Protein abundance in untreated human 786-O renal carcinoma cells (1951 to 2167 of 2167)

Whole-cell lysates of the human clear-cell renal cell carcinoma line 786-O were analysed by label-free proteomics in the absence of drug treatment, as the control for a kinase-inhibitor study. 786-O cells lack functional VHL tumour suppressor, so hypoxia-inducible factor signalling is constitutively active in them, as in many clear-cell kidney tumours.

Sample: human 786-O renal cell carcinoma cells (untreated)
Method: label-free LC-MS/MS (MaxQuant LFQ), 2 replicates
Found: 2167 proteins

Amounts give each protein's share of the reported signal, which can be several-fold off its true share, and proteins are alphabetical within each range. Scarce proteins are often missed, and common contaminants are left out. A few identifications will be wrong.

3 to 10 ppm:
Acetoacetyl-CoA synthetase (AACS); AP2-associated protein kinase 1 (AAK1/BMP2K); Protein AATF (AATF); Acyl-CoA-binding domain-containing protein 6 (ACBD6); Actin-related protein 10 (ACTR10); A disintegrin and metalloproteinase with thrombospondin motifs 1 (ADAMTS1); Acylglycerol kinase, mitochondrial (AGK); Adenylate kinase isoenzyme 6 (AK6); AP-1 complex subunit sigma-1A (AP1S1/AP1S2); AP-3 complex subunit mu-1 (AP3M1/AP3M2); ADP-ribosylation factor GTPase-activating protein 2 (ARFGAP2); Rho GTPase-activating protein 35 (ARHGAP35); Rho guanine nucleotide exchange factor 7 (ARHGEF7/ARHGEF6); AT-rich interactive domain-containing protein 1A (ARID1A); LisH domain-containing protein ARMC9 (ARMC9); Histone chaperone ASF1B (ASF1B); V-type proton ATPase subunit H (ATP6V1H); BAR/IMD domain-containing adapter protein 2-like 1 (BAIAP2L1); Tyrosine-protein kinase BAZ1B (BAZ1B); Breast cancer anti-estrogen resistance protein 1 (BCAR1); BH3-interacting domain death agonist (BID); Protein BUD31 homolog (BUD31); Chromobox protein homolog 1 (CBX1); Coiled-coil domain-containing protein 86 (CCDC86).
Membrane cofactor protein (CD46); Parafibromin (CDC73); CCAAT/enhancer-binding protein zeta (CEBPZ); CDGSH iron-sulfur domain-containing protein 1 (CISD1); H(+)/Cl(-) exchange transporter 7 (CLCN7); Protein canopy homolog 3 (CNPY3); Collagen alpha-1(VIII) chain (COL8A1); COMM domain-containing protein 9 (COMMD9); COP9 signalosome complex subunit 5 (COPS5); Coronin-7 (CORO7/PAM16); Tyrosine-protein kinase CSK (CSK/MATK); CTTNBP2 N-terminal-like protein (CTTNBP2NL); DDB1- and CUL4-associated factor 13 (DCAF13); Probable ATP-dependent RNA helicase DDX47 (DDX47); Density-regulated protein (DENR); Dihydrofolate reductase (DHFR); Dehydrogenase/reductase SDR family member 7 (DHRS7); Disks large-associated protein 5 (DLGAP5); DnaJ homolog subfamily C member 2 (DNAJC2); Zinc finger protein ubi-d4 (DPF2); Diphthine methyl ester synthase (DPH5); Translation initiation factor eIF2B subunit beta (EIF2B2); Mammalian ependymin-related protein 1 (EPDR1); Endoplasmic reticulum aminopeptidase 2 (ERAP2).
Exosome complex component 10 (EXOSC10); Acyl-CoA 6-desaturase (FADS2); FAS-associated factor 1 (FAF1); Fumarylacetoacetase (FAH); Oxaloacetate tautomerase FAHD2A, mitochondrial (FAHD2A/FAHD2B); Protein FAM162A (FAM162A); Protein farnesyltransferase/geranylgeranyltransferase type-1 subunit alpha (FNTA); Cyclin-G-associated kinase (GAK); GTPase-activating protein and VPS9 domain-containing protein 1 (GAPVD1); Glutamine amidotransferase-like class 1 domain-containing protein 3, mitochondrial (GATD3); Growth hormone-inducible transmembrane protein (GHITM); ARF GTPase-activating protein GIT2 (GIT2); Nucleolar GTP-binding protein 2 (GNL2); Vesicle transport protein GOT1B (GOLT1B); G-patch domain and KOW motifs-containing protein (GPKOW); Glycogen synthase kinase-3 beta (GSK3B); General transcription factor 3C polypeptide 4 (GTF3C4); Guanylate kinase (GUK1); Probable E3 ubiquitin-protein ligase HERC4 (HERC4); Protein HEXIM1 (HEXIM1); 3-hydroxyisobutyryl-CoA hydrolase, mitochondrial (HIBCH); Porphobilinogen deaminase (HMBS); Hydroxymethylglutaryl-CoA lyase, mitochondrial (HMGCL); Non-histone chromosomal protein HMG-14 (HMGN1).
Heat shock 70 kDa protein 14 (HSPA14); Lysine-specific histone demethylase 1A (KDM1A); Kinesin-like protein KIF23 (KIF23); KRR1 small subunit processome component homolog (KRR1); Leucyl-cystinyl aminopeptidase (LNPEP); Putative RNA-binding protein Luc7-like 1 (LUC7L); Protein MAK16 homolog (MAK16); Alpha-mannosidase 2 (MAN2A1); Mitogen-activated protein kinase 14 (MAPK14); Mediator of RNA polymerase II transcription subunit 15 (MED15); Microfibrillar-associated protein 1 (MFAP1); [F-actin]-monooxygenase MICAL2 (MICAL2); Myeloid leukemia factor 2 (MLF2); DBH-like monooxygenase protein 1 (MOXD1); Large ribosomal subunit protein uL1m (MRPL1); Large ribosomal subunit protein bL19m (MRPL19); Large ribosomal subunit protein bL27m (MRPL27); Large ribosomal subunit protein mL37 (MRPL37); Large ribosomal subunit protein mL43 (MRPL43); Small ribosomal subunit protein mS40 (MRPS18B); Methionine synthase reductase (MTRR); Unconventional myosin-VI (MYO6); Nicastrin (NCSTN); Protein NDRG3 (NDRG3).
NADH dehydrogenase [ubiquinone] 1 beta subcomplex subunit 8, mitochondrial (NDUFB8); NADH dehydrogenase [ubiquinone] iron-sulfur protein 8, mitochondrial (NDUFS8); Serine/threonine-protein kinase Nek7 (NEK7); Negative elongation factor C/D (NELFCD); Negative elongation factor E (NELFE); Neudesin (NENF); NHL repeat-containing protein 2 (NHLRC2); NIF3-like protein 1 (NIF3L1); MKI67 FHA domain-interacting nucleolar phosphoprotein (NIFK); Polynucleotide 5'-hydroxyl-kinase NOL9 (NOL9); 5'-nucleotidase domain-containing protein 2 (NT5DC2); Nucleoporin NUP188 (NUP188); Nucleoporin p54 (NUP54); Nucleoredoxin (NXN); Prolyl 3-hydroxylase OGFOD1 (OGFOD1); Optineurin (OPTN); Deubiquitinase OTUD6B (OTUD6B); Mitochondrial inner membrane protein OXA1L (OXA1L); Serine/threonine-protein kinase OSR1 (OXSR1); [Pyruvate dehydrogenase [acetyl-transferring]]-phosphatase 1, mitochondrial (PDP1); Protein pelota homolog (PELO); 1-phosphatidylinositol 4,5-bisphosphate phosphodiesterase beta-3 (PLCB3); POLR1D; DNA-directed RNA polymerase I subunit RPA34 (POLR1G).
Suppressor of SWI4 1 homolog (PPAN); Liprin-beta-1 (PPFIBP1/PPFIBP2); Serine/threonine-protein phosphatase 2A 56 kDa regulatory subunit gamma isoform (PPP2R5C/PPP2R5D); Protein regulator of cytokinesis 1 (PRC1); U4/U6 small nuclear ribonucleoprotein Prp31 (PRPF31); Phosphoserine phosphatase (PSPH); Tyrosine-protein phosphatase non-receptor type 12 (PTPN12); Tyrosine-protein phosphatase non-receptor type 14 (PTPN14); Periodic tryptophan protein 2 homolog (PWP2); Uncharacterized protein FLJ45252 (Q6ZSR9); Dihydropteridine reductase (QDPR); Transcriptional regulator QRICH1 (QRICH1); Rab11 family-interacting protein 5 (RAB11FIP5); Ras-related protein Rab-34 (RAB34); Rab9 effector protein with kelch motifs (RABEPK); Rab GTPase-activating protein 1 (RABGAP1/RABGAP1L); Rac GTPase-activating protein 1 (RACGAP1); RNA-binding motif, single-stranded-interacting protein 1 (RBMS1/RBMS3); Transcription factor p65 (RELA); Replication factor C subunit 3 (RFC3); Protein XRP2 (RP2); Ribosomal protein uL30-like (RPL7L1); RNA polymerase-associated protein RTF1 homolog (RTF1); Small COPII coat GTPase SAR1B (SAR1B).
U4/U6.U5 tri-snRNP-associated protein 1 (SART1); Saccharopine dehydrogenase-like oxidoreductase (SCCPDH); Short coiled-coil protein (SCOC); Selenide, water dikinase 1 (SEPHS1); Endophilin-B2 (SH3GLB2); Superkiller complex protein 2 (SKIC2); Neutral amino acid transporter A (SLC1A4); Mitochondrial glutamate carrier 1 (SLC25A22/SLC25A18); Kanadaptin (SLC4A1AP); SWI/SNF complex subunit SMARCC2 (SMARCC2); Smoothelin (SMTN); Sorting nexin-1 (SNX1); Sorting nexin-9 (SNX9); Spindlin-1 (SPIN1/SPIN2B/SPIN2A/…); Transcription elongation factor SPT5 (SUPT5H); Switch-associated protein 70 (SWAP70); Deoxyribonuclease TATDN1 (TATDN1); Transforming growth factor beta-1-induced transcript 1 protein (TGFB1I1); Protein THEM6 (THEM6); Transmembrane protein 214 (TMEM214); TRAF2 and NCK-interacting protein kinase (TNIK/MINK1); Transportin-2 (TNPO2); Torsin-1A-interacting protein 2 (TOR1AIP2); Apoptosis-stimulating of p53 protein 2 (TP53BP2).
tRNA (guanine(26)-N(2))-dimethyltransferase (TRMT1); Protein tweety homolog 3 (TTYH3); Twinfilin-2 (TWF2); Uveal autoantigen with coiled-coil domains and ankyrin repeats (UACA); Ubiquitin-associated protein 2 (UBAP2); Ubiquitin-protein ligase E3A (UBE3A); Ubiquitin-like domain-containing CTD phosphatase 1 (UBLCP1); UBX domain-containing protein 7 (UBXN7); Ceramide glucosyltransferase (UGCG); 2-hydroxyacylsphingosine 1-beta-galactosyltransferase (UGT8); Guanine nucleotide exchange factor VAV2 (VAV2); Vacuole membrane protein 1 (VMP1); Vacuolar protein sorting-associated protein 45 (VPS45); Actin-binding protein WASF2 (WASF2); WASH complex subunit 2A (WASHC2A/WASHC2C); Actin nucleation-promoting factor WASL (WASL); Tyrosine-protein kinase Yes (YES1); AN1-type zinc finger protein 1 (ZFAND1).

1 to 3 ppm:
Ankyrin repeat domain-containing protein 13A (ANKRD13A/ANKRD13D); Bromodomain-containing protein 4 (BRD4/BRD3); Caspase recruitment domain-containing protein 10 (CARD10); Cyclin-dependent kinase 5 (CDK5); CCR4-NOT transcription complex subunit 9 (CNOT9); Exocyst complex component 7 (EXOC7); Peptidyl-prolyl cis-trans isomerase FKBP7 (FKBP7); Protein KRI1 homolog (KRI1); Multiple inositol polyphosphate phosphatase 1 (MINPP1).
Unconventional myosin-IXb (MYO9B); N-alpha-acetyltransferase 25, NatB auxiliary subunit (NAA25); NADH dehydrogenase [ubiquinone] 1 beta subcomplex subunit 11, mitochondrial (NDUFB11); Deaminated glutathione amidase (NIT1); NudC domain-containing protein 3 (NUDCD3); Ubiquitin thioesterase otulin (OTULIN); Protein mono-ADP-ribosyltransferase PARP4 (PARP4); 6-phosphofructo-2-kinase/fructose-2,6-bisphosphatase 3 (PFKFB3); Pseudouridylate synthase 1 homolog (PUS1).
E3 ubiquitin-protein ligase RNF149 (RNF149); Runt-related transcription factor 2 (RUNX2/RUNX3); Actin-histidine N-methyltransferase (SETD3); Paired amphipathic helix protein Sin3a (SIN3A); Signal transducer and activator of transcription 2 (STAT2); THO complex subunit 2 (THOC2); DNA topoisomerase 2-beta (TOP2B); TRIO and F-actin-binding protein (TRIOBP); Small subunit processome component 20 homolog (UTP20).
Zinc finger CCCH domain-containing protein 4 (ZC3H4); Zinc finger C3HC-type protein 1 (ZC3HC1); Zinc finger protein 593 (ZNF593).

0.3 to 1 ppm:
Midasin (MDN1).